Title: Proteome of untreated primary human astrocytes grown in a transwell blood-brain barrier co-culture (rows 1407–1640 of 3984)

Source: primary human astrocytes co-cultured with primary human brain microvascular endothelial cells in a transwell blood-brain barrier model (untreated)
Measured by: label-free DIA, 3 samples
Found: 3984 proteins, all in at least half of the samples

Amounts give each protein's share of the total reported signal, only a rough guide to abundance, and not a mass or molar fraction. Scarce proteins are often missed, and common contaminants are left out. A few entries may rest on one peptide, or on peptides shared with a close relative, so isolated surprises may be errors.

{"Gene name": "RAB21", "Protein name": "Ras-related protein Rab-21", "Abundance (ppm)": 100}
{"Gene name": "LIMS1", "Protein name": "LIM and senescent cell antigen-like-containing domain protein 1", "Abundance (ppm)": 100}
{"Gene name": "GLB1", "Protein name": "Beta-galactosidase", "Abundance (ppm)": 100}
{"Gene name": "STX12", "Protein name": "Syntaxin-12", "Abundance (ppm)": 100}
{"Gene name": "DHRS7", "Protein name": "Dehydrogenase/reductase SDR family member 7", "Abundance (ppm)": 99}
{"Gene name": "KRT18", "Protein name": "Keratin, type I cytoskeletal 18", "Abundance (ppm)": 99}
{"Gene name": "SF3A1", "Protein name": "Splicing factor 3A subunit 1", "Abundance (ppm)": 99}
{"Gene name": "ACBD3", "Protein name": "Golgi resident protein GCP60", "Abundance (ppm)": 99}
{"Gene name": "ARFIP1", "Protein name": "Arfaptin-1", "Abundance (ppm)": 99}
{"Gene name": "NANS", "Protein name": "N-acetylneuraminate-9-phosphate synthase", "Abundance (ppm)": 99}
{"Gene name": "CIRBP", "Protein name": "Cold-inducible RNA-binding protein", "Abundance (ppm)": 99}
{"Gene name": "FBXO2", "Protein name": "F-box only protein 2", "Abundance (ppm)": 99}
{"Gene name": "KLC1", "Protein name": "Kinesin light chain 1", "Abundance (ppm)": 98}
{"Gene name": "GSDME", "Protein name": "Gasdermin-E", "Abundance (ppm)": 98}
{"Gene name": "LRRC40", "Protein name": "Leucine-rich repeat-containing protein 40", "Abundance (ppm)": 98}
{"Gene name": "MRPL18", "Protein name": "Large ribosomal subunit protein uL18m", "Abundance (ppm)": 98}
{"Gene name": "SBDS", "Protein name": "Ribosome maturation protein SBDS", "Abundance (ppm)": 98}
{"Gene name": "ECI1", "Protein name": "Enoyl-CoA delta isomerase 1, mitochondrial", "Abundance (ppm)": 98}
{"Gene name": "LRPAP1", "Protein name": "Alpha-2-macroglobulin receptor-associated protein", "Abundance (ppm)": 98}
{"Gene name": "ADRM1", "Protein name": "Proteasomal ubiquitin receptor ADRM1", "Abundance (ppm)": 98}
{"Gene name": "MTHFD2", "Protein name": "Bifunctional methylenetetrahydrofolate dehydrogenase/cyclohydrolase, mitochondrial", "Abundance (ppm)": 98}
{"Gene name": "ZMPSTE24", "Protein name": "CAAX prenyl protease 1 homolog", "Abundance (ppm)": 97}
{"Gene name": "CACNA2D1", "Protein name": "Voltage-dependent calcium channel subunit alpha-2/delta-1", "Abundance (ppm)": 97}
{"Gene name": "FLOT2", "Protein name": "Flotillin-2", "Abundance (ppm)": 97}
{"Gene name": "ZPR1", "Protein name": "Zinc finger protein ZPR1", "Abundance (ppm)": 97}
{"Gene name": "GTPBP4", "Protein name": "GTP-binding protein 4", "Abundance (ppm)": 97}
{"Gene name": "TXLNA", "Protein name": "Alpha-taxilin", "Abundance (ppm)": 97}
{"Gene name": "PFDN6", "Protein name": "Prefoldin subunit 6", "Abundance (ppm)": 97}
{"Gene name": "HDHD5", "Protein name": "Haloacid dehalogenase-like hydrolase domain-containing 5", "Abundance (ppm)": 97}
{"Gene name": "PLPBP", "Protein name": "Pyridoxal phosphate homeostasis protein", "Abundance (ppm)": 97}
{"Gene name": "NDUFS6", "Protein name": "NADH dehydrogenase [ubiquinone] iron-sulfur protein 6, mitochondrial", "Abundance (ppm)": 96}
{"Gene name": "LTA4H", "Protein name": "Leukotriene A-4 hydrolase", "Abundance (ppm)": 96}
{"Gene name": "BIN3", "Protein name": "Bridging integrator 3", "Abundance (ppm)": 96}
{"Gene name": "NUP107", "Protein name": "Nuclear pore complex protein Nup107", "Abundance (ppm)": 96}
{"Gene name": "KPNA3", "Protein name": "Importin subunit alpha-4", "Abundance (ppm)": 96}
{"Gene name": "MCM7", "Protein name": "DNA replication licensing factor MCM7", "Abundance (ppm)": 96}
{"Gene name": "PRMT5", "Protein name": "Protein arginine N-methyltransferase 5", "Abundance (ppm)": 96}
{"Gene name": "PTRH2", "Protein name": "Peptidyl-tRNA hydrolase 2, mitochondrial", "Abundance (ppm)": 96}
{"Gene name": "RRAS", "Protein name": "Ras-related protein R-Ras", "Abundance (ppm)": 96}
{"Gene name": "GORASP2", "Protein name": "Golgi reassembly-stacking protein 2", "Abundance (ppm)": 96}
{"Gene name": "DBI", "Protein name": "Acyl-CoA-binding protein", "Abundance (ppm)": 95}
{"Gene name": "PPIL1", "Protein name": "Peptidyl-prolyl cis-trans isomerase-like 1", "Abundance (ppm)": 95}
{"Gene name": "NUP93", "Protein name": "Nuclear pore complex protein Nup93", "Abundance (ppm)": 95}
{"Gene name": "TRIP6", "Protein name": "Thyroid receptor-interacting protein 6", "Abundance (ppm)": 95}
{"Gene name": "RPL22L1", "Protein name": "Ribosomal protein eL22-like", "Abundance (ppm)": 95}
{"Gene name": "NAA15", "Protein name": "N-alpha-acetyltransferase 15, NatA auxiliary subunit", "Abundance (ppm)": 95}
{"Gene name": "GYS1", "Protein name": "Glycogen [starch] synthase, muscle", "Abundance (ppm)": 95}
{"Gene name": "MRPL41", "Protein name": "Large ribosomal subunit protein mL41", "Abundance (ppm)": 95}
{"Gene name": "NIT2", "Protein name": "Omega-amidase NIT2", "Abundance (ppm)": 95}
{"Gene name": "DDX42", "Protein name": "ATP-dependent RNA helicase DDX42", "Abundance (ppm)": 95}
{"Gene name": "CORO2B", "Protein name": "Coronin-2B", "Abundance (ppm)": 94}
{"Gene name": "CHMP4A", "Protein name": "Charged multivesicular body protein 4a", "Abundance (ppm)": 94}
{"Gene name": "EIF4G3", "Protein name": "Eukaryotic translation initiation factor 4 gamma 3", "Abundance (ppm)": 94}
{"Gene name": "FAHD2A", "Protein name": "Oxaloacetate tautomerase FAHD2A, mitochondrial", "Abundance (ppm)": 94}
{"Gene name": "CDC5L", "Protein name": "Cell division cycle 5-like protein", "Abundance (ppm)": 94}
{"Gene name": "C11orf68", "Protein name": "UPF0696 protein C11orf68", "Abundance (ppm)": 94}
{"Gene name": "NUDT21", "Protein name": "Cleavage and polyadenylation specificity factor subunit 5", "Abundance (ppm)": 94}
{"Gene name": "EFHD2", "Protein name": "EF-hand domain-containing protein D2", "Abundance (ppm)": 94}
{"Gene name": "RRAS2", "Protein name": "Ras-related protein R-Ras2", "Abundance (ppm)": 94}
{"Gene name": "ATP6V1D", "Protein name": "V-type proton ATPase subunit D", "Abundance (ppm)": 94}
{"Gene name": "RBM4", "Protein name": "RNA-binding protein 4", "Abundance (ppm)": 93}
{"Gene name": "TGFB1I1", "Protein name": "Transforming growth factor beta-1-induced transcript 1 protein", "Abundance (ppm)": 93}
{"Gene name": "PHLDB1", "Protein name": "Pleckstrin homology-like domain family B member 1", "Abundance (ppm)": 93}
{"Gene name": "COPS7A", "Protein name": "COP9 signalosome complex subunit 7a", "Abundance (ppm)": 93}
{"Gene name": "LEMD2", "Protein name": "LEM domain-containing protein 2", "Abundance (ppm)": 93}
{"Gene name": "MAP2K1", "Protein name": "Dual specificity mitogen-activated protein kinase kinase 1", "Abundance (ppm)": 93}
{"Gene name": "MRPS18A", "Protein name": "Large ribosomal subunit protein mL66", "Abundance (ppm)": 93}
{"Gene name": "NMT1", "Protein name": "Glycylpeptide N-tetradecanoyltransferase 1", "Abundance (ppm)": 93}
{"Gene name": "KLC2", "Protein name": "Kinesin light chain 2", "Abundance (ppm)": 93}
{"Gene name": "PTPN2", "Protein name": "Tyrosine-protein phosphatase non-receptor type 2", "Abundance (ppm)": 93}
{"Gene name": "CHMP1B", "Protein name": "Charged multivesicular body protein 1b", "Abundance (ppm)": 93}
{"Gene name": "TMCO1", "Protein name": "Calcium load-activated calcium channel", "Abundance (ppm)": 93}
{"Gene name": "SNRPGP15/SNRPG", "Protein name": "Putative small nuclear ribonucleoprotein G-like protein 15", "Abundance (ppm)": 92}
{"Gene name": "GPX4", "Protein name": "Phospholipid hydroperoxide glutathione peroxidase GPX4", "Abundance (ppm)": 92}
{"Gene name": "ZNF766", "Protein name": "Zinc finger protein 766", "Abundance (ppm)": 92}
{"Gene name": "UFL1", "Protein name": "E3 UFM1-protein ligase 1", "Abundance (ppm)": 92}
{"Gene name": "PPME1", "Protein name": "Protein phosphatase methylesterase 1", "Abundance (ppm)": 92}
{"Gene name": "ESD", "Protein name": "S-formylglutathione hydrolase", "Abundance (ppm)": 92}
{"Gene name": "UBL5", "Protein name": "Ubiquitin-like protein 5", "Abundance (ppm)": 92}
{"Gene name": "BCLAF1", "Protein name": "Bcl-2-associated transcription factor 1", "Abundance (ppm)": 92}
{"Gene name": "ARGLU1", "Protein name": "Arginine and glutamate-rich protein 1", "Abundance (ppm)": 92}
{"Gene name": "PSPC1", "Protein name": "Paraspeckle component 1", "Abundance (ppm)": 92}
{"Gene name": "CZIB", "Protein name": "CXXC motif containing zinc binding protein", "Abundance (ppm)": 92}
{"Gene name": "RPS27", "Protein name": "Small ribosomal subunit protein eS27", "Abundance (ppm)": 92}
{"Gene name": "PGM3", "Protein name": "Phosphoacetylglucosamine mutase", "Abundance (ppm)": 91}
{"Gene name": "FXR1", "Protein name": "RNA-binding protein FXR1", "Abundance (ppm)": 91}
{"Gene name": "NFIX", "Protein name": "Nuclear factor 1 X-type", "Abundance (ppm)": 91}
{"Gene name": "MAT2B", "Protein name": "Methionine adenosyltransferase 2 subunit beta", "Abundance (ppm)": 91}
{"Gene name": "MCM4", "Protein name": "DNA replication licensing factor MCM4", "Abundance (ppm)": 91}
{"Gene name": "TIMM44", "Protein name": "Mitochondrial import inner membrane translocase subunit TIM44", "Abundance (ppm)": 91}
{"Gene name": "SLC7A5", "Protein name": "Large neutral amino acids transporter small subunit 1", "Abundance (ppm)": 91}
{"Gene name": "MTMR11", "Protein name": "Myotubularin-related protein 11", "Abundance (ppm)": 91}
{"Gene name": "GADD45GIP1", "Protein name": "Large ribosomal subunit protein mL64", "Abundance (ppm)": 91}
{"Gene name": "DNAJB4", "Protein name": "DnaJ homolog subfamily B member 4", "Abundance (ppm)": 91}
{"Gene name": "GBF1", "Protein name": "Golgi-specific brefeldin A-resistance guanine nucleotide exchange factor 1", "Abundance (ppm)": 91}
{"Gene name": "CYGB", "Protein name": "Cytoglobin", "Abundance (ppm)": 91}
{"Gene name": "ISYNA1", "Protein name": "Inositol-3-phosphate synthase 1", "Abundance (ppm)": 91}
{"Gene name": "DPM1", "Protein name": "Dolichol-phosphate mannosyltransferase subunit 1", "Abundance (ppm)": 91}
{"Gene name": "HAGH", "Protein name": "Hydroxyacylglutathione hydrolase, mitochondrial", "Abundance (ppm)": 90}
{"Gene name": "GAA", "Protein name": "Lysosomal alpha-glucosidase", "Abundance (ppm)": 90}
{"Gene name": "ENAH", "Protein name": "Protein enabled homolog", "Abundance (ppm)": 90}
{"Gene name": "CCDC90B", "Protein name": "Coiled-coil domain-containing protein 90B, mitochondrial", "Abundance (ppm)": 90}
{"Gene name": "VAPB", "Protein name": "Vesicle-associated membrane protein-associated protein B/C", "Abundance (ppm)": 90}
{"Gene name": "PMM2", "Protein name": "Phosphomannomutase 2", "Abundance (ppm)": 90}
{"Gene name": "NUDT3", "Protein name": "Diphosphoinositol polyphosphate phosphohydrolase 1", "Abundance (ppm)": 90}
{"Gene name": "COX5B", "Protein name": "Cytochrome c oxidase subunit 5B, mitochondrial", "Abundance (ppm)": 90}
{"Gene name": "SCD5", "Protein name": "Stearoyl-CoA desaturase 5", "Abundance (ppm)": 90}
{"Gene name": "USP7", "Protein name": "Ubiquitin carboxyl-terminal hydrolase 7", "Abundance (ppm)": 90}
{"Gene name": "DST", "Protein name": "Dystonin", "Abundance (ppm)": 90}
{"Gene name": "NNT", "Protein name": "NAD(P) transhydrogenase, mitochondrial", "Abundance (ppm)": 90}
{"Gene name": "MRPS28", "Protein name": "Small ribosomal subunit protein bS1m", "Abundance (ppm)": 90}
{"Gene name": "PICALM", "Protein name": "Phosphatidylinositol-binding clathrin assembly protein", "Abundance (ppm)": 90}
{"Gene name": "TSN", "Protein name": "Translin", "Abundance (ppm)": 90}
{"Gene name": "TRAPPC3", "Protein name": "Trafficking protein particle complex subunit 3", "Abundance (ppm)": 90}
{"Gene name": "PPM1A", "Protein name": "Protein phosphatase 1A", "Abundance (ppm)": 90}
{"Gene name": "TTC1", "Protein name": "Tetratricopeptide repeat protein 1", "Abundance (ppm)": 90}
{"Gene name": "CYRIB", "Protein name": "CYFIP-related Rac1 interactor B", "Abundance (ppm)": 90}
{"Gene name": "GPD1L", "Protein name": "Glycerol-3-phosphate dehydrogenase 1-like protein", "Abundance (ppm)": 89}
{"Gene name": "NUDCD1", "Protein name": "NudC domain-containing protein 1", "Abundance (ppm)": 89}
{"Gene name": "HMGCS1", "Protein name": "Hydroxymethylglutaryl-CoA synthase, cytoplasmic", "Abundance (ppm)": 89}
{"Gene name": "EIF2B2", "Protein name": "Translation initiation factor eIF2B subunit beta", "Abundance (ppm)": 89}
{"Gene name": "CARM1", "Protein name": "Histone-arginine methyltransferase CARM1", "Abundance (ppm)": 89}
{"Gene name": "PCYOX1", "Protein name": "Prenylcysteine oxidase 1", "Abundance (ppm)": 89}
{"Gene name": "HEBP1", "Protein name": "Heme-binding protein 1", "Abundance (ppm)": 89}
{"Gene name": "NOP56", "Protein name": "Nucleolar protein 56", "Abundance (ppm)": 89}
{"Gene name": "PSMF1", "Protein name": "Proteasome inhibitor PI31 subunit", "Abundance (ppm)": 89}
{"Gene name": "PRIMPOL", "Protein name": "DNA-directed primase/polymerase protein", "Abundance (ppm)": 89}
{"Gene name": "PMVK", "Protein name": "Phosphomevalonate kinase", "Abundance (ppm)": 89}
{"Gene name": "PGM2L1", "Protein name": "Glucose 1,6-bisphosphate synthase", "Abundance (ppm)": 89}
{"Gene name": "GMPS", "Protein name": "GMP synthase [glutamine-hydrolyzing]", "Abundance (ppm)": 89}
{"Gene name": "DERL2", "Protein name": "Derlin-2", "Abundance (ppm)": 89}
{"Gene name": "CSK", "Protein name": "Tyrosine-protein kinase CSK", "Abundance (ppm)": 89}
{"Gene name": "FARSA", "Protein name": "Phenylalanine--tRNA ligase alpha subunit", "Abundance (ppm)": 88}
{"Gene name": "IRS2", "Protein name": "Insulin receptor substrate 2", "Abundance (ppm)": 88}
{"Gene name": "MEMO1", "Protein name": "Protein MEMO1", "Abundance (ppm)": 88}
{"Gene name": "COPE", "Protein name": "Coatomer subunit epsilon", "Abundance (ppm)": 88}
{"Gene name": "ALCAM", "Protein name": "CD166 antigen", "Abundance (ppm)": 88}
{"Gene name": "MRPL27", "Protein name": "Large ribosomal subunit protein bL27m", "Abundance (ppm)": 88}
{"Gene name": "CHP1", "Protein name": "Calcineurin B homologous protein 1", "Abundance (ppm)": 88}
{"Gene name": "OGA", "Protein name": "Protein O-GlcNAcase", "Abundance (ppm)": 88}
{"Gene name": "HMGCL", "Protein name": "Hydroxymethylglutaryl-CoA lyase, mitochondrial", "Abundance (ppm)": 88}
{"Gene name": "ADAR", "Protein name": "Double-stranded RNA-specific adenosine deaminase", "Abundance (ppm)": 88}
{"Gene name": "CBX3", "Protein name": "Chromobox protein homolog 3", "Abundance (ppm)": 88}
{"Gene name": "EEF1E1", "Protein name": "Eukaryotic translation elongation factor 1 epsilon-1", "Abundance (ppm)": 88}
{"Gene name": "RAB3GAP2", "Protein name": "Rab3 GTPase-activating protein non-catalytic subunit", "Abundance (ppm)": 88}
{"Gene name": "THRAP3", "Protein name": "Thyroid hormone receptor-associated protein 3", "Abundance (ppm)": 88}
{"Gene name": "ABHD12", "Protein name": "Lysophosphatidylserine lipase ABHD12", "Abundance (ppm)": 88}
{"Gene name": "RECQL", "Protein name": "ATP-dependent DNA helicase Q1", "Abundance (ppm)": 88}
{"Gene name": "GPD2", "Protein name": "Glycerol-3-phosphate dehydrogenase, mitochondrial", "Abundance (ppm)": 87}
{"Gene name": "OVCA2", "Protein name": "Esterase OVCA2", "Abundance (ppm)": 87}
{"Gene name": "KNTC1", "Protein name": "Kinetochore-associated protein 1", "Abundance (ppm)": 87}
{"Gene name": "RHEB", "Protein name": "GTP-binding protein Rheb", "Abundance (ppm)": 87}
{"Gene name": "TXNRD2", "Protein name": "Thioredoxin reductase 2, mitochondrial", "Abundance (ppm)": 87}
{"Gene name": "ACOT13", "Protein name": "Acyl-coenzyme A thioesterase 13", "Abundance (ppm)": 87}
{"Gene name": "UCHL3", "Protein name": "Ubiquitin carboxyl-terminal hydrolase isozyme L3", "Abundance (ppm)": 87}
{"Gene name": "GJA1", "Protein name": "Gap junction alpha-1 protein", "Abundance (ppm)": 87}
{"Gene name": "POR", "Protein name": "NADPH--cytochrome P450 reductase", "Abundance (ppm)": 87}
{"Gene name": "ISOC2", "Protein name": "Isochorismatase domain-containing protein 2", "Abundance (ppm)": 87}
{"Gene name": "MRPL49", "Protein name": "Large ribosomal subunit protein mL49", "Abundance (ppm)": 87}
{"Gene name": "DUT", "Protein name": "Deoxyuridine 5'-triphosphate nucleotidohydrolase, mitochondrial", "Abundance (ppm)": 87}
{"Gene name": "PNN", "Protein name": "Pinin", "Abundance (ppm)": 87}
{"Gene name": "SEC23IP", "Protein name": "SEC23-interacting protein", "Abundance (ppm)": 87}
{"Gene name": "CHMP5", "Protein name": "Charged multivesicular body protein 5", "Abundance (ppm)": 87}
{"Gene name": "SLC25A10", "Protein name": "Mitochondrial dicarboxylate carrier", "Abundance (ppm)": 86}
{"Gene name": "SPPL2A", "Protein name": "Signal peptide peptidase-like 2A", "Abundance (ppm)": 86}
{"Gene name": "RNF181", "Protein name": "E3 ubiquitin-protein ligase RNF181", "Abundance (ppm)": 86}
{"Gene name": "LDLR", "Protein name": "Low-density lipoprotein receptor", "Abundance (ppm)": 86}
{"Gene name": "TOR1AIP2", "Protein name": "Torsin-1A-interacting protein 2", "Abundance (ppm)": 86}
{"Gene name": "TGFBI", "Protein name": "Transforming growth factor-beta-induced protein ig-h3", "Abundance (ppm)": 86}
{"Gene name": "COL8A1", "Protein name": "Collagen alpha-1(VIII) chain", "Abundance (ppm)": 86}
{"Gene name": "CIAPIN1", "Protein name": "Anamorsin", "Abundance (ppm)": 86}
{"Gene name": "CCDC124", "Protein name": "Coiled-coil domain-containing protein 124", "Abundance (ppm)": 86}
{"Gene name": "PRRC1", "Protein name": "Protein PRRC1", "Abundance (ppm)": 86}
{"Gene name": "RTCA", "Protein name": "RNA 3'-terminal phosphate cyclase", "Abundance (ppm)": 86}
{"Gene name": "PGP", "Protein name": "Glycerol-3-phosphate phosphatase", "Abundance (ppm)": 86}
{"Gene name": "FAM136A", "Protein name": "Protein FAM136A", "Abundance (ppm)": 86}
{"Gene name": "MRPL12", "Protein name": "Large ribosomal subunit protein bL12m", "Abundance (ppm)": 86}
{"Gene name": "PRKACB", "Protein name": "cAMP-dependent protein kinase catalytic subunit beta", "Abundance (ppm)": 85}
{"Gene name": "CHMP1A", "Protein name": "Charged multivesicular body protein 1a", "Abundance (ppm)": 85}
{"Gene name": "COA3", "Protein name": "Cytochrome c oxidase assembly factor 3 homolog, mitochondrial", "Abundance (ppm)": 85}
{"Gene name": "SUGT1", "Protein name": "Protein SGT1 homolog", "Abundance (ppm)": 85}
{"Gene name": "RHOT2", "Protein name": "Mitochondrial Rho GTPase 2", "Abundance (ppm)": 85}
{"Gene name": "MTCH1", "Protein name": "Mitochondrial carrier homolog 1", "Abundance (ppm)": 85}
{"Gene name": "UBE2Q2", "Protein name": "Ubiquitin-conjugating enzyme E2 Q2", "Abundance (ppm)": 85}
{"Gene name": "PPP5C", "Protein name": "Serine/threonine-protein phosphatase 5", "Abundance (ppm)": 85}
{"Gene name": "TCEA1", "Protein name": "Transcription elongation factor A protein 1", "Abundance (ppm)": 85}
{"Gene name": "TTLL12", "Protein name": "Tubulin--tyrosine ligase-like protein 12", "Abundance (ppm)": 85}
{"Gene name": "MAP2K2", "Protein name": "Dual specificity mitogen-activated protein kinase kinase 2", "Abundance (ppm)": 85}
{"Gene name": "CHORDC1", "Protein name": "Cysteine and histidine-rich domain-containing protein 1", "Abundance (ppm)": 85}
{"Gene name": "LBR", "Protein name": "Delta(14)-sterol reductase LBR", "Abundance (ppm)": 85}
{"Gene name": "DR1", "Protein name": "Protein Dr1", "Abundance (ppm)": 85}
{"Gene name": "FAF2", "Protein name": "FAS-associated factor 2", "Abundance (ppm)": 85}
{"Gene name": "DPYSL4", "Protein name": "Dihydropyrimidinase-related protein 4", "Abundance (ppm)": 85}
{"Gene name": "TBCC", "Protein name": "Tubulin-specific chaperone C", "Abundance (ppm)": 85}
{"Gene name": "EML4", "Protein name": "Echinoderm microtubule-associated protein-like 4", "Abundance (ppm)": 85}
{"Gene name": "MAP7D1", "Protein name": "MAP7 domain-containing protein 1", "Abundance (ppm)": 85}
{"Gene name": "DEK", "Protein name": "Protein DEK", "Abundance (ppm)": 84}
{"Gene name": "AKR7A2", "Protein name": "Aflatoxin B1 aldehyde reductase member 2", "Abundance (ppm)": 84}
{"Gene name": "TRIOBP", "Protein name": "TRIO and F-actin-binding protein", "Abundance (ppm)": 84}
{"Gene name": "FAM120A", "Protein name": "Constitutive coactivator of PPAR-gamma-like protein 1", "Abundance (ppm)": 84}
{"Gene name": "SRSF11", "Protein name": "Serine/arginine-rich splicing factor 11", "Abundance (ppm)": 84}
{"Gene name": "SF1", "Protein name": "Splicing factor 1", "Abundance (ppm)": 84}
{"Gene name": "RFT1", "Protein name": "Man(5)GlcNAc(2)-PP-dolichol translocation protein RFT1", "Abundance (ppm)": 84}
{"Gene name": "MRPS24", "Protein name": "Small ribosomal subunit protein uS3m", "Abundance (ppm)": 84}
{"Gene name": "CHMP6", "Protein name": "Charged multivesicular body protein 6", "Abundance (ppm)": 84}
{"Gene name": "MCM3", "Protein name": "DNA replication licensing factor MCM3", "Abundance (ppm)": 84}
{"Gene name": "PLAT", "Protein name": "Tissue-type plasminogen activator", "Abundance (ppm)": 84}
{"Gene name": "LARP1", "Protein name": "La-related protein 1", "Abundance (ppm)": 84}
{"Gene name": "SNX6", "Protein name": "Sorting nexin-6", "Abundance (ppm)": 84}
{"Gene name": "EPS8", "Protein name": "Epidermal growth factor receptor kinase substrate 8", "Abundance (ppm)": 84}
{"Gene name": "SYT11", "Protein name": "Synaptotagmin-11", "Abundance (ppm)": 84}
{"Gene name": "LPCAT2", "Protein name": "Lysophosphatidylcholine acyltransferase 2", "Abundance (ppm)": 84}
{"Gene name": "RIC8A", "Protein name": "Chaperone Ric-8A", "Abundance (ppm)": 84}
{"Gene name": "MSMO1", "Protein name": "Methylsterol monooxygenase 1", "Abundance (ppm)": 84}
{"Gene name": "MRPL38", "Protein name": "Large ribosomal subunit protein mL38", "Abundance (ppm)": 83}
{"Gene name": "GLG1", "Protein name": "Golgi apparatus protein 1", "Abundance (ppm)": 83}
{"Gene name": "FMNL3", "Protein name": "Formin-like protein 3", "Abundance (ppm)": 83}
{"Gene name": "NPC1", "Protein name": "NPC intracellular cholesterol transporter 1", "Abundance (ppm)": 83}
{"Gene name": "DNAJA1", "Protein name": "DnaJ homolog subfamily A member 1", "Abundance (ppm)": 83}
{"Gene name": "CERS2", "Protein name": "Ceramide synthase 2", "Abundance (ppm)": 83}
{"Gene name": "LPP", "Protein name": "Lipoma-preferred partner", "Abundance (ppm)": 83}
{"Gene name": "HCCS", "Protein name": "Holocytochrome c-type synthase", "Abundance (ppm)": 83}
{"Gene name": "STRN3", "Protein name": "Striatin-3", "Abundance (ppm)": 83}
{"Gene name": "SNX2", "Protein name": "Sorting nexin-2", "Abundance (ppm)": 83}
{"Gene name": "PPIF", "Protein name": "Peptidyl-prolyl cis-trans isomerase F, mitochondrial", "Abundance (ppm)": 83}
{"Gene name": "AP3M1", "Protein name": "AP-3 complex subunit mu-1", "Abundance (ppm)": 83}
{"Gene name": "ABRACL", "Protein name": "Costars family protein ABRACL", "Abundance (ppm)": 83}
{"Gene name": "EHD3", "Protein name": "EH domain-containing protein 3", "Abundance (ppm)": 83}
{"Gene name": "LETM1", "Protein name": "Mitochondrial proton/calcium exchanger protein", "Abundance (ppm)": 83}
{"Gene name": "NDUFA6", "Protein name": "NADH dehydrogenase [ubiquinone] 1 alpha subcomplex subunit 6", "Abundance (ppm)": 82}
{"Gene name": "C4A/C4B", "Protein name": "Complement C4-A", "Abundance (ppm)": 82}
{"Gene name": "ALDH4A1", "Protein name": "Delta-1-pyrroline-5-carboxylate dehydrogenase, mitochondrial", "Abundance (ppm)": 82}
{"Gene name": "FAM98A", "Protein name": "Protein FAM98A", "Abundance (ppm)": 82}
{"Gene name": "AKT1S1", "Protein name": "Proline-rich AKT1 substrate 1", "Abundance (ppm)": 82}